# GOLGA7 (Golgin subfamily A member 7) in Equus caballus

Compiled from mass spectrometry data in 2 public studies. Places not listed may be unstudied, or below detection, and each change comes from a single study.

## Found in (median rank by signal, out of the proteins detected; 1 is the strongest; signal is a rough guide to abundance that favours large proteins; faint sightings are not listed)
  superficial digital flexor tendon [no. 2400 of 4600 (1 study)]
  myofibroblasts [no. 2100 of 3200 (1 study)]
  deep digital flexor tendon [no. 2300 of 3900 (1 study)]

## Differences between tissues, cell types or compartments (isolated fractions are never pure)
  Equus caballus; deep digital flexor tendon vs common digital extensor tendon: 1.7-fold higher (n=19)
  Equus caballus; superficial digital flexor tendon vs common digital extensor tendon: 1.6-fold higher (n=19)